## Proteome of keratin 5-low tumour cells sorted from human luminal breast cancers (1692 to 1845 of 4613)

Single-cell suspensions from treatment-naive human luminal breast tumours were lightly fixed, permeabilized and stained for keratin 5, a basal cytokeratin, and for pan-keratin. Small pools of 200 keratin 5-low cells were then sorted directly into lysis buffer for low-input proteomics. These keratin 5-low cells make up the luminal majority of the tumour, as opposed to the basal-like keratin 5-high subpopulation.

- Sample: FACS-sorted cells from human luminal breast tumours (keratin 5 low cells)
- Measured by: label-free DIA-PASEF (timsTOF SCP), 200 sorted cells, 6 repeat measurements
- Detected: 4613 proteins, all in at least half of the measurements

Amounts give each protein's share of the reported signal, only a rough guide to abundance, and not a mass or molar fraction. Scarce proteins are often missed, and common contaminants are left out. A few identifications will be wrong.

- Iron-sulfur cluster transfer protein NUBPL (NUBPL); 78 ppm
- Ras-related protein Rab-9A (RAB9A); 78 ppm
- Adenylosuccinate synthetase isozyme 2 (ADSS2); 78 ppm
- Melanophilin (MLPH); 78 ppm
- Alpha-galactosidase A (GLA); 78 ppm
- Large ribosomal subunit protein mL37 (MRPL37); 78 ppm
- Protein RRP5 homolog (PDCD11); 78 ppm
- Protein FAM98B (FAM98B); 78 ppm
- Thioredoxin-related transmembrane protein 2 (TMX2); 78 ppm
- Malignant T-cell-amplified sequence 1 (MCTS1); 78 ppm
- Tyrosine-protein kinase CSK (CSK); 77 ppm
- Perilipin-3 (PLIN3); 77 ppm
- SRSF protein kinase 1 (SRPK1); 77 ppm
- Nucleoporin NUP35 (NUP35); 77 ppm
- Forkhead box protein P1 (FOXP1); 77 ppm
- Prostaglandin E synthase 2 (PTGES2); 77 ppm
- Replication protein A 70 kDa DNA-binding subunit (RPA1); 77 ppm
- Ras-related protein Rab-3A (RAB3A); 77 ppm
- Structural maintenance of chromosomes protein 3 (SMC3); 77 ppm
- Ubiquitin thioesterase OTUB1 (OTUB1); 77 ppm
- Titin (TTN); 77 ppm
- DNA-directed RNA polymerases I and III subunit RPAC1 (POLR1C); 77 ppm
- Nucleoplasmin-3 (NPM3); 77 ppm
- Nucleosome assembly protein 1-like 4 (NAP1L4); 76 ppm
- Large ribosomal subunit protein eL32 (RPL32); 76 ppm
- Methionine adenosyltransferase 2 subunit beta (MAT2B); 76 ppm
- Protein scribble homolog (SCRIB); 76 ppm
- Large ribosomal subunit protein mL50 (MRPL50); 76 ppm
- Protein PML (PML); 76 ppm
- RNA-binding protein 25 (RBM25); 76 ppm
- Cold-inducible RNA-binding protein (CIRBP); 76 ppm
- Coiled-coil domain-containing protein 127 (CCDC127); 75 ppm
- Nuclear pore complex protein Nup133 (NUP133); 75 ppm
- Eukaryotic initiation factor 4A-II (EIF4A2); 75 ppm
- NAD(P) transhydrogenase, mitochondrial (NNT); 75 ppm
- ATP-dependent zinc metalloprotease YME1L1 (YME1L1); 75 ppm
- Protein enabled homolog (ENAH); 75 ppm
- Alpha-actinin-2 (ACTN2); 75 ppm
- WD repeat-containing protein 3 (WDR3); 75 ppm
- AP-2 complex subunit alpha-1 (AP2A1); 75 ppm
- Golgi apparatus protein 1 (GLG1); 75 ppm
- Biliverdin reductase A (BLVRA); 74 ppm
- ATP synthase peripheral stalk subunit F6, mitochondrial (ATP5PF); 74 ppm
- Choline transporter-like protein 2 (SLC44A2); 74 ppm
- Kunitz-type protease inhibitor 2 (SPINT2); 74 ppm
- Glyoxalase domain-containing protein 4 (GLOD4); 74 ppm
- Fructose-1,6-bisphosphatase 1 (FBP1); 74 ppm
- AP-1 complex subunit beta-1 (AP1B1); 74 ppm
- Small nuclear ribonucleoprotein Sm D1 (SNRPD1); 74 ppm
- Zinc finger CCHC domain-containing protein 8 (ZCCHC8); 74 ppm
- Large ribosomal subunit protein uL30m (MRPL30); 74 ppm
- RNA polymerase II-associated factor 1 homolog (PAF1); 74 ppm
- CDGSH iron-sulfur domain-containing protein 2 (CISD2); 74 ppm
- Alanine--tRNA ligase, mitochondrial (AARS2); 74 ppm
- Signal transducer and activator of transcription 1-alpha/beta (STAT1); 74 ppm
- Serologically defined colon cancer antigen 8 (SDCCAG8); 74 ppm
- Beta-1,4-galactosyltransferase 4 (B4GALT4); 74 ppm
- Bifunctional phosphoribosylaminoimidazole carboxylase/phosphoribosylaminoimidazole succinocarboxamide synthetase (PAICS); 74 ppm
- Kinesin-1 heavy chain (KIF5B); 73 ppm
- Caspase recruitment domain-containing protein 19 (CARD19); 73 ppm
- Succinyl-CoA:3-ketoacid coenzyme A transferase 1, mitochondrial (OXCT1); 73 ppm
- Golgin subfamily B member 1 (GOLGB1); 73 ppm
- Metaxin-2 (MTX2); 73 ppm
- Elongin-C (ELOC); 73 ppm
- U3 small nucleolar RNA-associated protein 18 homolog (UTP18); 73 ppm
- Proline-, glutamic acid- and leucine-rich protein 1 (PELP1); 73 ppm
- Cell adhesion molecule CEACAM5 (CEACAM5); 73 ppm
- Spermidine synthase (SRM); 73 ppm
- Soluble calcium-activated nucleotidase 1 (CANT1); 73 ppm
- RUS family member 1 (RUSF1); 73 ppm
- Lysine-specific histone demethylase 1A (KDM1A); 73 ppm
- A-kinase anchor protein 8-like (AKAP8L); 73 ppm
- RNA-binding protein 12 (RBM12); 72 ppm
- Dolichyl-phosphate beta-glucosyltransferase (ALG5); 72 ppm
- Small ribosomal subunit protein uS2m (MRPS2); 72 ppm
- Eukaryotic translation elongation factor 1 epsilon-1 (EEF1E1); 72 ppm
- Phosphatidylinositol 5-phosphate 4-kinase type-2 gamma (PIP4K2C); 72 ppm
- Cathepsin Z (CTSZ); 72 ppm
- Proteasome subunit beta type-2 (PSMB2); 72 ppm
- NAD(P)H-hydrate epimerase (NAXE); 72 ppm
- HEAT repeat-containing protein 1 (HEATR1); 72 ppm
- NADH dehydrogenase [ubiquinone] 1 alpha subcomplex assembly factor 3 (NDUFAF3); 72 ppm
- Mannose-1-phosphate guanylyltransferase catalytic subunit beta (GMPPB); 72 ppm
- Methylcrotonoyl-CoA carboxylase subunit alpha, mitochondrial (MCCC1); 72 ppm
- Dolichol-phosphate mannosyltransferase subunit 3 (DPM3); 72 ppm
- Probable ATP-dependent RNA helicase DDX47 (DDX47); 72 ppm
- DNA repair protein XRCC1 (XRCC1); 72 ppm
- Golgi-specific brefeldin A-resistance guanine nucleotide exchange factor 1 (GBF1); 72 ppm
- Corrinoid adenosyltransferase MMAB (MMAB); 72 ppm
- Small ribosomal subunit protein uS9m (MRPS9); 72 ppm
- Large ribosomal subunit protein uL1m (MRPL1); 72 ppm
- ER membrane protein complex subunit 1 (EMC1); 71 ppm
- Protein AHNAK2 (AHNAK2); 71 ppm, detected in 5 of 6
- F-actin-capping protein subunit alpha-2 (CAPZA2); 71 ppm
- Nucleolar protein 10 (NOL10); 71 ppm
- Nuclear pore complex protein Nup205 (NUP205); 71 ppm
- Long-chain fatty acid transport protein 2 (SLC27A2); 71 ppm
- DDB1- and CUL4-associated factor 7 (DCAF7); 71 ppm
- Transducin beta-like protein 2 (TBL2); 71 ppm
- Protein FAM83H (FAM83H); 71 ppm
- Asparagine synthetase [glutamine-hydrolyzing] (ASNS); 71 ppm
- Lipolysis-stimulated lipoprotein receptor (LSR); 71 ppm
- D-glutamate cyclase, mitochondrial (DGLUCY); 71 ppm
- Peptidyl-prolyl cis-trans isomerase-like 1 (PPIL1); 70 ppm
- DnaJ homolog subfamily C member 11 (DNAJC11); 70 ppm
- SWI/SNF complex subunit SMARCC1 (SMARCC1); 70 ppm
- Paired amphipathic helix protein Sin3a (SIN3A); 70 ppm
- Lanosterol synthase (LSS); 70 ppm
- Zinc finger protein 830 (ZNF830); 70 ppm
- Myosin regulatory light polypeptide 9 (MYL9); 70 ppm
- Atlastin-3 (ATL3); 70 ppm
- Flavin reductase (NADPH) (BLVRB); 70 ppm
- Transcriptional repressor protein YY1 (YY1); 70 ppm
- Eukaryotic peptide chain release factor GTP-binding subunit ERF3A (GSPT1); 70 ppm
- Nuclear pore complex protein Nup85 (NUP85); 70 ppm
- Plexin-B2 (PLXNB2); 70 ppm
- Ubiquitin recognition factor in ER-associated degradation protein 1 (UFD1); 70 ppm
- Nucleolar protein 16 (NOP16); 70 ppm
- Renin receptor (ATP6AP2); 70 ppm
- Polypeptide N-acetylgalactosaminyltransferase 2 (GALNT2); 69 ppm
- Dehydrogenase/reductase SDR family member 7B (DHRS7B); 69 ppm
- Pyrroline-5-carboxylate reductase 2 (PYCR2); 69 ppm
- Density-regulated protein (DENR); 69 ppm, detected in 5 of 6
- SWI/SNF-related matrix-associated actin-dependent regulator of chromatin subfamily A member 2 (SMARCA2); 69 ppm
- Selenocysteine lyase (SCLY); 69 ppm
- Tight junction protein 1 (TJP1); 69 ppm
- Serine hydroxymethyltransferase, cytosolic (SHMT1); 69 ppm
- Nuclear autoantigenic sperm protein (NASP); 69 ppm
- Large ribosomal subunit protein bL27m (MRPL27); 69 ppm
- Puromycin-sensitive aminopeptidase (NPEPPS); 69 ppm
- Protein argonaute-1 (AGO1); 69 ppm
- Protein disulfide-isomerase TMX3 (TMX3); 69 ppm
- ADP-ribosylation factor 3 (ARF3); 69 ppm
- Tumor protein p53-inducible protein 11 (TP53I11); 69 ppm
- Mucin-1 (MUC1); 69 ppm
- Secretory carrier-associated membrane protein 3 (SCAMP3); 69 ppm
- Ubiquitin carboxyl-terminal hydrolase 11 (USP11); 68 ppm
- NADH dehydrogenase [ubiquinone] 1 alpha subcomplex subunit 11 (NDUFA11); 68 ppm
- Vitamin K-dependent gamma-carboxylase (GGCX); 68 ppm
- HCLS1-associated protein X-1 (HAX1); 68 ppm
- Aspartate aminotransferase, cytoplasmic (GOT1); 68 ppm
- Leucine-rich repeat-containing protein 1 (LRRC1); 68 ppm
- Rhomboid-related protein 4 (RHBDD1); 68 ppm
- Secretory carrier-associated membrane protein 1 (SCAMP1); 68 ppm
- Chaperone Ric-8A (RIC8A); 68 ppm
- Lysophospholipase-like protein 1 (LYPLAL1); 68 ppm
- Glutathione S-transferase LANCL1 (LANCL1); 68 ppm
- Large ribosomal subunit protein mL44 (MRPL44); 68 ppm
- Guanine nucleotide-binding protein G(I)/G(S)/G(O) subunit gamma-12 (GNG12); 68 ppm
- DNA-3-methyladenine glycosylase (MPG); 68 ppm
- Unconventional myosin-Ib (MYO1B); 68 ppm
- ATP-dependent (S)-NAD(P)H-hydrate dehydratase (NAXD); 68 ppm
- Clathrin interactor 1 (CLINT1); 68 ppm
- N(G),N(G)-dimethylarginine dimethylaminohydrolase 1 (DDAH1); 68 ppm